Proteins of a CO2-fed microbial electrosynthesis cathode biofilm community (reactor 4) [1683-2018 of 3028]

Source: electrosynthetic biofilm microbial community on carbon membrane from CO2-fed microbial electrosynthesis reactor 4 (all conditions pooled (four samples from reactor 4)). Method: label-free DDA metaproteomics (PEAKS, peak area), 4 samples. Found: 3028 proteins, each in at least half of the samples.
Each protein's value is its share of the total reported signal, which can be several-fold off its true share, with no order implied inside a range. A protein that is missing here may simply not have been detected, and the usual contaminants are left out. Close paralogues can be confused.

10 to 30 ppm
DKPMEIEH_02717 (Enolase)
DKPMEIEH_06368 (hypothetical protein)
DKPMEIEH_06810 (hypothetical protein)
DKPMEIEH_101126 (Putative aminopeptidase YsdC)
DKPMEIEH_103608 (Flagellin)
DKPMEIEH_106583 (50S ribosomal protein L20)
DKPMEIEH_107233 (50S ribosomal protein L11)
DKPMEIEH_109549 (DNA-binding protein HU)
DKPMEIEH_115371 (hypothetical protein)
DKPMEIEH_118802 (hypothetical protein)
DKPMEIEH_127185 (Rubrerythrin)
DKPMEIEH_128372 (Protein YceI)
DKPMEIEH_128409 (hypothetical protein)
DKPMEIEH_131587 (Quinone reductase)
DKPMEIEH_136914 (hypothetical protein)
DKPMEIEH_137075 (hypothetical protein)
DKPMEIEH_137103 (hypothetical protein)
DKPMEIEH_137306 (hypothetical protein)
DKPMEIEH_137309 (DNA-binding protein HU)
DKPMEIEH_143835 (Malate synthase A)
DKPMEIEH_150532 (Periplasmic)
DKPMEIEH_15213 (Transcriptional regulator MntR)
DKPMEIEH_15824 (hypothetical protein)
DKPMEIEH_161702 (RNA-binding protein Hfq)
DKPMEIEH_162299 (Periplasmic nitrate reductase)
DKPMEIEH_162330 (Enolase)
DKPMEIEH_166380 (hypothetical protein)
DKPMEIEH_166412 (hypothetical protein)
DKPMEIEH_168262 (60 kDa chaperonin)
DKPMEIEH_169316 (Chaperone protein DnaK)
DKPMEIEH_170348 (putative oxidoreductase/MSMEI_1564)
DKPMEIEH_170587 (D-3-phosphoglycerate dehydrogenase)
DKPMEIEH_170806 (Dihydroxy-acid dehydratase)
DKPMEIEH_170821 (Leucine--tRNA ligase)
DKPMEIEH_170831 (putative HIT-like protein)
DKPMEIEH_171570 (UTP--glucose-1-phosphate uridylyltransferase)
DKPMEIEH_171821 (Alcohol dehydrogenase)
DKPMEIEH_21884 (hypothetical protein)
DKPMEIEH_22032 (Alpha-L-rhamnosidase)
DKPMEIEH_22921 (Reverse rubrerythrin-1)
DKPMEIEH_25021 (Flagellin)
DKPMEIEH_26709 (hypothetical protein)
DKPMEIEH_29676 (hypothetical protein)
DKPMEIEH_35544 (hypothetical protein)
DKPMEIEH_35969 (Arginine--tRNA ligase)
DKPMEIEH_36014 (3'-5' exoribonuclease YhaM)
DKPMEIEH_36386 (Aminodeoxychorismate synthase component 2)
DKPMEIEH_36548 (hypothetical protein)
DKPMEIEH_36704 (L-methionine gamma-lyase)
DKPMEIEH_36808 (Methyl-accepting chemotaxis protein McpB)
DKPMEIEH_36852 (Cobyric acid synthase)
DKPMEIEH_36994 (50S ribosomal protein L20)
DKPMEIEH_37027 (Methylmalonyl-CoA mutase)
DKPMEIEH_37124 (hypothetical protein)
DKPMEIEH_37964 (50S ribosomal protein L15)
DKPMEIEH_37965 (Protein translocase subunit SecY)
DKPMEIEH_38038 (NADP-dependent isopropanol dehydrogenase)
DKPMEIEH_38198 (Redox-sensing transcriptional repressor Rex 1)
DKPMEIEH_38648 (putative oxidoreductase YjmC)
DKPMEIEH_39024 (hypothetical protein)
DKPMEIEH_39194 (Na(+)-translocating ferredoxin:NAD(+) oxidoreductase complex subunit E)
DKPMEIEH_39271 (Phosphate-specific transport system accessory protein PhoU)
DKPMEIEH_39367 (Glutamate--tRNA ligase)
DKPMEIEH_39443 (D-methionine-binding lipoprotein MetQ)
DKPMEIEH_40711 (hypothetical protein)
DKPMEIEH_49920 (V-type sodium ATPase catalytic subunit A)
DKPMEIEH_57770 (hypothetical protein)
DKPMEIEH_60609 (Acetate kinase)
DKPMEIEH_80041 (hypothetical protein)
DKPMEIEH_84574 (DNA-binding protein HRm)
DKPMEIEH_85417 (hypothetical protein)
DKPMEIEH_85999 (PTS system glucitol/sorbitol-specific EIIA component)
DKPMEIEH_86288 (Arginine--tRNA ligase)
DKPMEIEH_86515 (Ubiquinone biosynthesis O-methyltransferase mitochondrial)
DKPMEIEH_86632 (1 4-alpha-glucan branching enzyme GlgB)
DKPMEIEH_86707 (ATP-dependent zinc metalloprotease FtsH)
DKPMEIEH_86976 (putative protein)
DKPMEIEH_87242 (Serine hydroxymethyltransferase)
DKPMEIEH_87254 (hypothetical protein)
DKPMEIEH_87468 (Transcriptional regulator MntR)
DKPMEIEH_89510 (2 3-diketo-L-gulonate-binding periplasmic protein YiaO)
DKPMEIEH_89807 (2-iminobutanoate/2-iminopropanoate deaminase)
DKPMEIEH_91550 (Hydroxylamine reductase)
DKPMEIEH_92589 (DNA-binding protein HU)
DKPMEIEH_93751 (NAD(P) transhydrogenase subunit alpha)
DKPMEIEH_94080 (hypothetical protein)
DKPMEIEH_94091 (Protein translocase subunit SecF)
DKPMEIEH_94092 (Protein translocase subunit SecD)
DKPMEIEH_94380 (50S ribosomal protein L7/L12)
DKPMEIEH_94738 (Spermidine-binding periplasmic protein SpuE)
DKPMEIEH_95042 (hypothetical protein)
DKPMEIEH_97079 (hypothetical protein)
DKPMEIEH_97423 (Cobalt-precorrin-4 C(11)-methyltransferase)
DKPMEIEH_97445 (hypothetical protein)
DKPMEIEH_97533 (3' 5'-cyclic adenosine monophosphate phosphodiesterase CpdA)
DKPMEIEH_97784 (Glutamate-pyruvate aminotransferase AlaA)
DKPMEIEH_97831 (Tyrosine-protein phosphatase YwqE)
DKPMEIEH_97870 (Phosphoribosylamine--glycine ligase)
DKPMEIEH_97888 (Glutathione transport system permease protein GsiC)
DKPMEIEH_97891 (Oligopeptide transport ATP-binding protein OppF)
DKPMEIEH_97920 (hypothetical protein)
DKPMEIEH_98356 (Ion-translocating oxidoreductase complex subunit B)
DKPMEIEH_98875 (Riboflavin synthase)
DKPMEIEH_98994 (Iron-sulfur cluster carrier protein)
DKPMEIEH_99302 (Adaptive-response sensory-kinase SasA)

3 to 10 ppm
DKPMEIEH_02401 (hypothetical protein)
DKPMEIEH_02463 (hypothetical protein)
DKPMEIEH_02723 (Protein LemA)
DKPMEIEH_05909 (hypothetical protein)
DKPMEIEH_06809 (60 kDa chaperonin)
DKPMEIEH_07234 (Superoxide dismutase)
DKPMEIEH_08014 (Alanine dehydrogenase)
DKPMEIEH_08093 (D-3-phosphoglycerate dehydrogenase)
DKPMEIEH_100435 (hypothetical protein)
DKPMEIEH_102266 (putative protein YxeI)
DKPMEIEH_10346 (putative protein)
DKPMEIEH_104431 (Elongation factor Tu)
DKPMEIEH_104496 (TonB-dependent receptor P26)
DKPMEIEH_105174 (TonB-dependent receptor P3)
DKPMEIEH_105382 (TonB-dependent receptor P3)
DKPMEIEH_107237 (DNA-directed RNA polymerase subunit beta)
DKPMEIEH_110671 (Glutamine synthetase)
DKPMEIEH_111539 (50S ribosomal protein L11)
DKPMEIEH_112981 (Alanine dehydrogenase)
DKPMEIEH_113009 (Oligopeptide transport system permease protein OppC)
DKPMEIEH_114116 (Multiple sugar-binding periplasmic receptor ChvE)
DKPMEIEH_114973 (Putative aminopeptidase YsdC)
DKPMEIEH_115508 (Ribosomal silencing factor RsfS)
DKPMEIEH_115809 (D-methionine-binding lipoprotein MetQ)
DKPMEIEH_117473 (Adenylate kinase)
DKPMEIEH_118735 (30S ribosomal protein S1)
DKPMEIEH_118801 (hypothetical protein)
DKPMEIEH_118883 (Pyruvate carboxylase)
DKPMEIEH_118913 (Ferrienterobactin-binding periplasmic protein)
DKPMEIEH_119048 (putative deferrochelatase/peroxidase EfeN)
DKPMEIEH_119083 (Acetolactate synthase large subunit IlvB1)
DKPMEIEH_119584 (Triosephosphate isomerase)
DKPMEIEH_119950 (hypothetical protein)
DKPMEIEH_119965 (hypothetical protein)
DKPMEIEH_121255 (Pyruvate:ferredoxin oxidoreductase)
DKPMEIEH_125604 (ATP synthase subunit beta)
DKPMEIEH_126182 (hypothetical protein)
DKPMEIEH_126300 (Quinol oxidase subunit 1)
DKPMEIEH_127153 (hypothetical protein)
DKPMEIEH_127782 (50S ribosomal protein L5)
DKPMEIEH_127797 (30S ribosomal protein S11)
DKPMEIEH_128380 (Alkyl hydroperoxide reductase E)
DKPMEIEH_138166 (Rubrerythrin)
DKPMEIEH_138493 (Oligopeptide-binding protein OppA)
DKPMEIEH_140336 (Metal reductase)
DKPMEIEH_140876 (Triosephosphate isomerase)
DKPMEIEH_142244 (Rubrerythrin-1)
DKPMEIEH_142395 (Protein LemA)
DKPMEIEH_143122 (hypothetical protein)
DKPMEIEH_144544 (TonB-dependent receptor P26)
DKPMEIEH_145387 (Outer membrane protein assembly factor BamA)
DKPMEIEH_145623 (hypothetical protein)
DKPMEIEH_146440 (Methenyltetrahydromethanopterin cyclohydrolase)
DKPMEIEH_148188 (30S ribosomal protein S9)
DKPMEIEH_148201 (Protein translocase subunit SecY)
DKPMEIEH_148595 (Translation initiation factor IF-1)
DKPMEIEH_150871 (hypothetical protein)
DKPMEIEH_152767 (Outer membrane protein A)
DKPMEIEH_154256 (hypothetical protein)
DKPMEIEH_161633 (hypothetical protein)
DKPMEIEH_162333 (Phosphoglycerate kinase)
DKPMEIEH_162453 (Rubrerythrin-1)
DKPMEIEH_162655 (hypothetical protein)
DKPMEIEH_163178 (Bacterioferritin)
DKPMEIEH_164843 (Acyl-CoA dehydrogenase short-chain specific)
DKPMEIEH_165865 (hypothetical protein)
DKPMEIEH_16635 (Thiol-disulfide oxidoreductase ResA)
DKPMEIEH_166573 (hypothetical protein)
DKPMEIEH_16768 (TonB-dependent receptor P3)
DKPMEIEH_169285 (Organic hydroperoxide resistance protein OhrB)
DKPMEIEH_170155 (Chaperone protein ClpB)
DKPMEIEH_170546 (30S ribosomal protein S2)
DKPMEIEH_170576 (hypothetical protein)
DKPMEIEH_170712 (Catalase)
DKPMEIEH_170994 (putative FAD-linked oxidoreductase)
DKPMEIEH_171009 (Tryptophan synthase beta chain)
DKPMEIEH_171053 (hypothetical protein)
DKPMEIEH_171065 (hypothetical protein)
DKPMEIEH_171168 (4-hydroxy-4-methyl-2-oxoglutarate aldolase)
DKPMEIEH_171270 (Acetolactate synthase small subunit)
DKPMEIEH_171293 (UDP-glucose 4-epimerase)
DKPMEIEH_171371 (Linocin-M18)
DKPMEIEH_171435 (Transcription elongation factor GreA)
DKPMEIEH_171604 (2 3-bisphosphoglycerate-dependent phosphoglycerate mutase)
DKPMEIEH_171650 (50S ribosomal protein L11)
DKPMEIEH_171703 (Pyrroline-5-carboxylate reductase)
DKPMEIEH_171843 (dTDP-glucose 4 6-dehydratase)
DKPMEIEH_177024 (Maritimacin)
DKPMEIEH_19768 (60 kDa chaperonin 5)
DKPMEIEH_21197 (30S ribosomal protein S4)
DKPMEIEH_22247 (Propionyl-CoA carboxylase beta chain)
DKPMEIEH_28561 (Lactaldehyde dehydrogenase)
DKPMEIEH_29076 (Malate dehydrogenase)
DKPMEIEH_29425 (30S ribosomal protein S11)
DKPMEIEH_30434 (hypothetical protein)
DKPMEIEH_31313 (TonB-dependent receptor SusC)
DKPMEIEH_31724 (hypothetical protein)
DKPMEIEH_33126 (Anaerobic nitric oxide reductase flavorubredoxin)
DKPMEIEH_33282 (Elongation factor Tu)
DKPMEIEH_35037 (Superoxide dismutase)
DKPMEIEH_35891 (Uroporphyrinogen decarboxylase)
DKPMEIEH_35907 (Deaminated glutathione amidase)
DKPMEIEH_36149 (hypothetical protein)
DKPMEIEH_36150 (Protein FdrA)
DKPMEIEH_36159 (hypothetical protein)
DKPMEIEH_36216 (hypothetical protein)
DKPMEIEH_36364 (Multidrug resistance protein MdtC)
DKPMEIEH_36458 (S-adenosylmethionine synthase)
DKPMEIEH_36599 (Pyridinium-3 5-bisthiocarboxylic acid mononucleotide synthase)
DKPMEIEH_36615 (UDP-4-amino-4-deoxy-L-arabinose--oxoglutarate aminotransferase)
DKPMEIEH_36747 (Cystathionine gamma-lyase)
DKPMEIEH_36755 (Vegetative protein 296)
DKPMEIEH_36838 (Cobalt-precorrin-4 C(11)-methyltransferase)
DKPMEIEH_36883 (Threonine synthase)
DKPMEIEH_36885 (putative cysteine desulfurase)
DKPMEIEH_36923 (Histidine--tRNA ligase)
DKPMEIEH_36976 (UTP--glucose-1-phosphate uridylyltransferase)
DKPMEIEH_37106 (ATP-dependent Clp protease ATP-binding subunit ClpX)
DKPMEIEH_37127 (Nicotinate dehydrogenase FAD-subunit)
DKPMEIEH_37321 (hypothetical protein)
DKPMEIEH_37377 (ATP-dependent 6-phosphofructokinase)
DKPMEIEH_37379 (hypothetical protein)
DKPMEIEH_37623 (putative murein peptide carboxypeptidase)
DKPMEIEH_37806 (Single-stranded DNA-binding protein A)
DKPMEIEH_37967 (Translation initiation factor IF-1)
DKPMEIEH_37975 (Energy-coupling factor transporter transmembrane protein EcfT)
DKPMEIEH_38399 (hypothetical protein)
DKPMEIEH_38513 (hypothetical protein)
DKPMEIEH_38640 (Methionine aminopeptidase 1)
DKPMEIEH_38690 (hypothetical protein)
DKPMEIEH_38710 (Glutamine-dependent NAD(+) synthetase)
DKPMEIEH_38774 (50S ribosomal protein L21)
DKPMEIEH_39213 (Histidine biosynthesis bifunctional protein HisB)
DKPMEIEH_39246 (Cell division protein FtsA)
DKPMEIEH_39318 (50S ribosomal protein L19)
DKPMEIEH_39331 (Ribosome-recycling factor)
DKPMEIEH_42249 (Acyl-CoA dehydrogenase short-chain specific)
DKPMEIEH_47063 (30S ribosomal protein S11)
DKPMEIEH_49290 (Glutaconate CoA-transferase subunit B)
DKPMEIEH_49308 (Multiple sugar-binding periplasmic receptor ChvE)
DKPMEIEH_49624 (50S ribosomal protein L7/L12)
DKPMEIEH_49708 (Acetoin:2 6-dichlorophenolindophenol oxidoreductase subunit alpha)
DKPMEIEH_50952 (hypothetical protein)
DKPMEIEH_51630 (30S ribosomal protein S3)
DKPMEIEH_52520 (2-oxoglutarate oxidoreductase subunit KorB)
DKPMEIEH_54447 (Starch-binding protein SusD)
DKPMEIEH_55796 (hypothetical protein)
DKPMEIEH_56555 (Propionyl-CoA carboxylase beta chain)
DKPMEIEH_61443 (Oxygen regulatory protein NreC)
DKPMEIEH_62723 (Vegetative catalase)
DKPMEIEH_63866 (hypothetical protein)
DKPMEIEH_65629 (Propionyl-CoA carboxylase beta chain)
DKPMEIEH_65997 (putative lipoprotein YiaD)
DKPMEIEH_67126 (hypothetical protein)
DKPMEIEH_67673 (30S ribosomal protein S11)
DKPMEIEH_68065 (hypothetical protein)
DKPMEIEH_68421 (D-galactose-binding periplasmic protein)
DKPMEIEH_68515 (Reverse rubrerythrin-1)
DKPMEIEH_68918 (50S ribosomal protein L2)
DKPMEIEH_69076 (K(+)-insensitive pyrophosphate-energized proton pump)
DKPMEIEH_69634 (Elongation factor Tu)
DKPMEIEH_71643 (putative amino acid permease YhdG)
DKPMEIEH_71644 (putative amino acid permease YhdG)
DKPMEIEH_72233 (TonB-dependent receptor SusC)
DKPMEIEH_73785 (hypothetical protein)
DKPMEIEH_75633 (putative protein)
DKPMEIEH_76997 (Acyl carrier protein)
DKPMEIEH_81312 (TonB-dependent receptor SusC)
DKPMEIEH_81781 (Pyruvate:ferredoxin oxidoreductase)
DKPMEIEH_81861 (hypothetical protein)
DKPMEIEH_83263 (hypothetical protein)
DKPMEIEH_85807 (hypothetical protein)
DKPMEIEH_86250 (Orotidine 5'-phosphate decarboxylase)
DKPMEIEH_86321 (hypothetical protein)
DKPMEIEH_86623 (Lysine--tRNA ligase)
DKPMEIEH_86686 (UDP-N-acetylmuramate--L-alanine ligase)
DKPMEIEH_86804 (putative ferredoxin-like protein YdhY)
DKPMEIEH_86957 (Adenine phosphoribosyltransferase)
DKPMEIEH_87162 (S-ribosylhomocysteine lyase)
DKPMEIEH_87346 (hypothetical protein)
DKPMEIEH_87453 (Rubredoxin-oxygen oxidoreductase)
DKPMEIEH_87459 (Polyphosphate:AMP phosphotransferase)
DKPMEIEH_87597 (Adenylosuccinate lyase)
DKPMEIEH_87699 (Superoxide dismutase)
DKPMEIEH_88611 (hypothetical protein)
DKPMEIEH_89221 (Fructose-bisphosphate aldolase)
DKPMEIEH_89304 (V-type sodium ATPase catalytic subunit A)
DKPMEIEH_89336 (ATP-dependent Clp protease proteolytic subunit)
DKPMEIEH_90670 (Butyrate kinase 2)
DKPMEIEH_91046 (Succinate dehydrogenase iron-sulfur subunit)
DKPMEIEH_92587 (Single-stranded DNA-binding protein)
DKPMEIEH_92805 (Ion-translocating oxidoreductase complex subunit C)
DKPMEIEH_92942 (D-proline reductase proprotein PrdA)
DKPMEIEH_93509 (Dihydroorotate dehydrogenase B (NAD(+)) electron transfer subunit)
DKPMEIEH_93730 (Ribosome hibernation promotion factor)
DKPMEIEH_94083 (hypothetical protein)
DKPMEIEH_94284 (putative ABC transporter ATP-binding protein)
DKPMEIEH_94361 (hypothetical protein)
DKPMEIEH_94424 (NADH-quinone oxidoreductase subunit C)
DKPMEIEH_94441 (Oxygen regulatory protein NreC)
DKPMEIEH_94733 (4-aminobutyrate aminotransferase)
DKPMEIEH_94786 (hypothetical protein)
DKPMEIEH_94791 (Ribose-phosphate pyrophosphokinase)
DKPMEIEH_95217 (Hydrogenase maturation factor HypB)
DKPMEIEH_95269 (Dihydroxy-acid dehydratase)
DKPMEIEH_95557 (hypothetical protein)
DKPMEIEH_95700 (Pyridoxal 5'-phosphate synthase subunit PdxS)
DKPMEIEH_95709 (hypothetical protein)
DKPMEIEH_95786 (Glutamine--fructose-6-phosphate aminotransferase [isomerizing])
DKPMEIEH_95912 (NAD-dependent dihydropyrimidine dehydrogenase subunit PreA)
DKPMEIEH_95996 (Bicarbonate transport ATP-binding protein CmpC)
DKPMEIEH_96174 (Tryptophan synthase beta chain)
DKPMEIEH_97199 (Phospho-2-dehydro-3-deoxyheptonate aldolase)
DKPMEIEH_97355 (Cysteine synthase)
DKPMEIEH_97367 (hypothetical protein)
DKPMEIEH_97654 (Orotate phosphoribosyltransferase)
DKPMEIEH_97659 (Shikimate dehydrogenase (NADP(+)))
DKPMEIEH_97693 (hypothetical protein)
DKPMEIEH_97706 (Thermostable beta-glucosidase B)
DKPMEIEH_97794 (Acetoin:2 6-dichlorophenolindophenol oxidoreductase subunit alpha)
DKPMEIEH_97796 (hypothetical protein)
DKPMEIEH_97889 (Oligopeptide transport system permease protein OppC)
DKPMEIEH_98027 (Xaa-Pro aminopeptidase)
DKPMEIEH_98084 (Aminopeptidase 2)
DKPMEIEH_98262 (hypothetical protein)
DKPMEIEH_98269 (2 3-dimethylmalate dehydratase small subunit)
DKPMEIEH_98416 (hypothetical protein)
DKPMEIEH_98564 (V-type proton ATPase subunit E)
DKPMEIEH_98955 (hypothetical protein)
DKPMEIEH_99141 (Glucitol operon repressor)
DKPMEIEH_99912 (60 kDa chaperonin)